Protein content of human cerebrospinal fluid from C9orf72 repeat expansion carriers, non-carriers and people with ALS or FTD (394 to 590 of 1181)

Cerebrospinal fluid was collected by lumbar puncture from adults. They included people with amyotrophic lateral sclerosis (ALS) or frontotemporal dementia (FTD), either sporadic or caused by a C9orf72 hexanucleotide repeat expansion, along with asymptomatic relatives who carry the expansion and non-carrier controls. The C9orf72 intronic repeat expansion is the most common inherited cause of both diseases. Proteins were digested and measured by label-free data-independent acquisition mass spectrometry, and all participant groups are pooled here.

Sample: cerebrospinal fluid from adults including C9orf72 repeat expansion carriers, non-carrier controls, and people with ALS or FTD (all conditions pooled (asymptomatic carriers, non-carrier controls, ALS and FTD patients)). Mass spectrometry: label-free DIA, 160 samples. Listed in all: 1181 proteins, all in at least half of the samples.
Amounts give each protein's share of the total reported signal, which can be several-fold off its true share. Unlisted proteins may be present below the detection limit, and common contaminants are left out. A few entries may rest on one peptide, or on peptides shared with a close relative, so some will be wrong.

Pleiotrophin (PTN): 69 ppm; N-acetylglucosamine-1-phosphotransferase subunit gamma (GNPTG): 69 ppm; Immunoglobulin kappa variable 1-8 (IGKV1-8): 69 ppm; Renin receptor (ATP6AP2): 69 ppm; Peptidase inhibitor 16 (PI16): 68 ppm; WAP four-disulfide core domain protein 1 (WFDC1): 68 ppm; Junctional adhesion molecule C (JAM3): 68 ppm; Prolargin (PRELP): 68 ppm.
Protocadherin-1 (PCDH1): 67 ppm; Polypeptide N-acetylgalactosaminyltransferase 2 (GALNT2): 67 ppm; Complement C1r subcomponent-like protein (C1RL): 66 ppm; Transmembrane glycoprotein NMB (GPNMB): 66 ppm; Collectin-12 (COLEC12): 66 ppm; Plexin-B2 (PLXNB2): 66 ppm; Tripeptidyl-peptidase 1 (TPP1): 65 ppm; Leucine-rich repeat and immunoglobulin-like domain-containing nogo receptor-interacting protein 1 (LINGO1): 65 ppm.
Golgi-resident adenosine 3',5'-bisphosphate 3'-phosphatase (BPNT2): 65 ppm; Immunoglobulin heavy variable 3-64D (IGHV3-64D): 65 ppm; Pro-cathepsin H (CTSH): 65 ppm; Endoplasmin (HSP90B1): 65 ppm; Complement component C8 beta chain (C8B): 64 ppm; Parkinson disease protein 7 (PARK7): 64 ppm; Thymosin beta-4 (TMSB4X): 64 ppm; Ecto-ADP-ribosyltransferase 3 (ART3): 64 ppm.
Immunoglobulin lambda variable 2-14 (IGLV2-14): 64 ppm; Transmembrane protein 132A (TMEM132A): 63 ppm; Alpha-mannosidase 2x (MAN2A2): 63 ppm; Ciliary neurotrophic factor receptor subunit alpha (CNTFR): 63 ppm; Immunoglobulin heavy variable 5-51 (IGHV5-51): 63 ppm; Neurexophilin-1 (NXPH1): 63 ppm; Fibroblast growth factor receptor 3 (FGFR3): 63 ppm; Adipocyte enhancer-binding protein 1 (AEBP1): 63 ppm.
C-type natriuretic peptide (NPPC): 63 ppm; Beta-hexosaminidase subunit alpha (HEXA): 62 ppm; Neural proliferation differentiation and control protein 1 (NPDC1): 62 ppm; Microfibril-associated glycoprotein 4 (MFAP4): 62 ppm; Insulin-like growth factor-binding protein 5 (IGFBP5): 62 ppm; Tissue alpha-L-fucosidase (FUCA1): 62 ppm; Delta and Notch-like epidermal growth factor-related receptor (DNER): 62 ppm; Iduronate 2-sulfatase (IDS): 61 ppm.
Neuron-specific vesicular protein calcyon (CALY): 61 ppm; Cadherin-15 (CDH15): 61 ppm; Epsilon-sarcoglycan (SGCE): 61 ppm; Neuroligin-1 (NLGN1): 60 ppm; Proline-rich transmembrane protein 3 (PRRT3): 60 ppm; ATP-binding cassette sub-family B member 6 (ABCB6): 60 ppm; Cerebellin-4 (CBLN4): 60 ppm; Ephrin-A1 (EFNA1): 60 ppm.
Myelin-oligodendrocyte glycoprotein (MOG): 60 ppm; E3 ubiquitin-protein ligase RNF123 (RNF123): 60 ppm; Cytochrome c (CYCS): 60 ppm; Ribonuclease 4 (RNASE4): 60 ppm; BDNF/NT-3 growth factors receptor (NTRK2): 60 ppm; Ribonuclease K6 (RNASE6): 59 ppm; Fibulin-2 (FBLN2): 59 ppm; Vasorin (VASN): 59 ppm.
Prosaposin receptor GPR37 (GPR37): 59 ppm; Multiple epidermal growth factor-like domains protein 9 (MEGF9): 58 ppm; Di-N-acetylchitobiase (CTBS): 58 ppm; Beta-galactoside alpha-2,6-sialyltransferase 2 (ST6GAL2): 58 ppm; Dihydropteridine reductase (QDPR): 58 ppm; Augurin (ECRG4): 56 ppm; Cadherin EGF LAG seven-pass G-type receptor 2 (CELSR2): 56 ppm; Factor VII-activating protease (HABP2): 56 ppm.
Nuclear transport factor 2 (NUTF2): 55 ppm; Immunoglobulin lambda variable 2-18 (IGLV2-18): 55 ppm; Transgelin (TAGLN): 55 ppm; Thymidine kinase 2, mitochondrial (TK2): 55 ppm; Gamma-enolase (ENO2): 55 ppm; Cholecystokinin (CCK): 54 ppm; Cathepsin F (CTSF): 54 ppm; Thrombospondin-4 (THBS4): 54 ppm.
Carbonic anhydrase 4 (CA4): 54 ppm; Sushi, nidogen and EGF-like domain-containing protein 1 (SNED1): 53 ppm; Alpha-1,3-mannosyl-glycoprotein 2-beta-N-acetylglucosaminyltransferase (MGAT1): 53 ppm; Beta-hexosaminidase subunit beta (HEXB): 53 ppm; Proteoglycan 4 (PRG4): 53 ppm; Mesothelin (MSLN): 53 ppm; Protocadherin alpha-C2 (PCDHAC2): 53 ppm; Semaphorin-3G (SEMA3G): 53 ppm.
Endothelial protein C receptor (PROCR): 52 ppm; Vimentin (VIM): 52 ppm; Carboxypeptidase N subunit 2 (CPN2): 52 ppm; Beta-1,4-galactosyltransferase 1 (B4GALT1): 52 ppm; Mast/stem cell growth factor receptor Kit (KIT): 52 ppm; Immunoglobulin kappa variable 1-17 (IGKV1-17): 51 ppm; Elongation factor 1-alpha 1 (EEF1A1/EEF1A2/EEF1A1P5): 51 ppm; Serum amyloid P-component (APCS): 51 ppm.
Multiple inositol polyphosphate phosphatase 1 (MINPP1): 51 ppm; VPS10 domain-containing receptor SorCS3 (SORCS3): 50 ppm; Semaphorin-4B (SEMA4B): 50 ppm; Transmembrane protein 132D (TMEM132D): 50 ppm; Nidogen-2 (NID2): 50 ppm; Calcium/calmodulin-dependent protein kinase type II subunit alpha (CAMK2A): 50 ppm; Immunoglobulin heavy variable 5-10-1 (IGHV5-10-1): 50 ppm; Golgi membrane protein 1 (GOLM1): 50 ppm.
Out at first protein homolog (OAF): 49 ppm; Soluble calcium-activated nucleotidase 1 (CANT1): 49 ppm; Macrophage colony-stimulating factor 1 (CSF1): 49 ppm; Beta-mannosidase (MANBA): 49 ppm; 45 kDa calcium-binding protein (SDF4): 48 ppm; Peptidyl-prolyl cis-trans isomerase C (PPIC): 48 ppm; Apolipoprotein B-100 (APOB): 48 ppm; V-set and immunoglobulin domain-containing protein 4 (VSIG4): 48 ppm.
Laminin subunit alpha-2 (LAMA2): 47 ppm; Cadherin-4 (CDH4): 47 ppm; Polypeptide N-acetylgalactosaminyltransferase 13 (GALNT13): 47 ppm; Immunoglobulin heavy variable 3-64 (IGHV3-64): 47 ppm; Endosialin (CD248): 47 ppm; Apolipoprotein L1 (APOL1): 47 ppm; Serine protease HTRA1 (HTRA1): 47 ppm; Fatty acid-binding protein, heart (FABP3): 47 ppm.
Fanconi anemia group M protein (FANCM): 46 ppm; Transforming growth factor beta receptor type 3 (TGFBR3): 46 ppm; Tubulin beta chain (TUBB): 46 ppm; Tenascin-X (TNXB): 46 ppm; Brain acid soluble protein 1 (BASP1): 45 ppm; Glucosidase 2 subunit beta (PRKCSH): 45 ppm; L-selectin (SELL): 45 ppm; Sialate O-acetylesterase (SIAE): 45 ppm.
Epithelial discoidin domain-containing receptor 1 (DDR1): 45 ppm; Hypoxia up-regulated protein 1 (HYOU1): 44 ppm; Guanine deaminase (GDA): 44 ppm; Probable non-functional immunoglobulin heavy variable 3-38 (IGHV3-38): 44 ppm; Vascular cell adhesion protein 1 (VCAM1): 44 ppm; Intercellular adhesion molecule 5 (ICAM5): 44 ppm; Coagulation factor IX (F9): 43 ppm; Gamma-glutamyl hydrolase (GGH): 43 ppm.
Protein-L-isoaspartate(D-aspartate) O-methyltransferase (PCMT1): 43 ppm; MANSC domain-containing protein 1 (MANSC1): 43 ppm; Testican-3 (SPOCK3): 43 ppm; Immunoglobulin heavy variable 3-15 (IGHV3-15): 43 ppm; Acid ceramidase (ASAH1): 43 ppm; Roundabout homolog 1 (ROBO1): 43 ppm; Latent-transforming growth factor beta-binding protein 2 (LTBP2): 42 ppm; Immunoglobulin lambda variable 2-8 (IGLV2-8): 42 ppm.
C-type lectin domain family 11 member A (CLEC11A): 42 ppm; Noelin (OLFM1): 42 ppm; EF-hand calcium-binding domain-containing protein 14 (EFCAB14): 42 ppm; Prolow-density lipoprotein receptor-related protein 1 (LRP1): 42 ppm; AP-2 complex subunit beta (AP2B1): 42 ppm; Tenascin-R (TNR): 41 ppm; Collagen alpha-1(III) chain (COL3A1): 41 ppm; Low affinity immunoglobulin gamma Fc region receptor III-A (FCGR3A): 41 ppm.
Sex hormone-binding globulin (SHBG): 41 ppm; Superoxide dismutase [Mn], mitochondrial (SOD2): 41 ppm; N-acetyllactosaminide beta-1,3-N-acetylglucosaminyltransferase 2 (B3GNT2): 40 ppm; von Willebrand factor A domain-containing protein 1 (VWA1): 40 ppm; Receptor-type tyrosine-protein phosphatase F (PTPRF): 40 ppm; Gliomedin (GLDN): 39 ppm; Angiogenin (ANG): 39 ppm; Thioredoxin (TXN): 39 ppm.
Contactin-associated protein-like 2 (CNTNAP2): 39 ppm; Growth arrest-specific protein 6 (GAS6): 39 ppm; 14-3-3 protein gamma (YWHAG): 38 ppm; IgLON family member 5 (IGLON5): 38 ppm; Cytokine-like protein 1 (CYTL1): 38 ppm; Neutral alpha-glucosidase AB (GANAB): 38 ppm; Neural cell adhesion molecule L1 (L1CAM): 38 ppm; Contactin-6 (CNTN6): 38 ppm.
Low affinity immunoglobulin gamma Fc region receptor II-a (FCGR2A): 38 ppm; Ferritin heavy chain (FTH1): 37 ppm; Immunoglobulin kappa joining 1 (IGKJ1): 37 ppm; NAD(P)H-hydrate epimerase (NAXE): 37 ppm; Kunitz-type protease inhibitor 2 (SPINT2): 37 ppm; Immunoglobulin lambda variable 9-49 (IGLV9-49): 37 ppm; Protein GOLM2 (GOLM2): 37 ppm; 5'-3' exonuclease PLD4 (PLD4): 37 ppm.
Insulin-like growth factor-binding protein 3 (IGFBP3): 37 ppm; Basal cell adhesion molecule (BCAM): 36 ppm; Adhesion G protein-coupled receptor B3 (ADGRB3): 36 ppm; Basigin (BSG): 36 ppm; Peroxiredoxin-1 (PRDX1): 36 ppm; Netrin-G1 (NTNG1): 36 ppm; N-acetylgalactosaminyltransferase 7 (GALNT7): 36 ppm; Alpha-N-acetylneuraminate alpha-2,8-sialyltransferase ST8SIA3 (ST8SIA3): 36 ppm.
Chemokine-like protein TAFA-5 (TAFA5): 35 ppm; Netrin receptor DCC (DCC): 35 ppm; Angiopoietin-related protein 7 (ANGPTL7): 35 ppm; EGF-containing fibulin-like extracellular matrix protein 2 (EFEMP2): 35 ppm; Platelet-derived growth factor subunit A (PDGFA): 35 ppm; Glypican-1 (GPC1): 35 ppm; Immunoglobulin kappa variable 1-16 (IGKV1-16): 35 ppm; Immunoglobulin heavy variable 3-13 (IGHV3-13): 35 ppm.
Inter-alpha-trypsin inhibitor heavy chain H3 (ITIH3): 34 ppm; Immunoglobulin kappa variable 1D-16 (IGKV1D-16): 34 ppm; Rab GDP dissociation inhibitor alpha (GDI1): 34 ppm; Lactadherin (MFGE8): 34 ppm; Matrix remodeling-associated protein 8 (MXRA8): 34 ppm; Phosphoglycerate kinase 1 (PGK1): 33 ppm; Haptoglobin-related protein (HPR): 33 ppm; Immunoglobulin heavy variable 1-69 (IGHV1-69): 33 ppm.
Tyrosine-protein kinase receptor TYRO3 (TYRO3): 33 ppm; CD5 antigen-like (CD5L): 33 ppm; Heat shock 70 kDa protein 6 (HSPA6): 33 ppm; Immunoglobulin heavy variable 1-46 (IGHV1-46): 33 ppm; Protein NDRG2 (NDRG2): 33 ppm.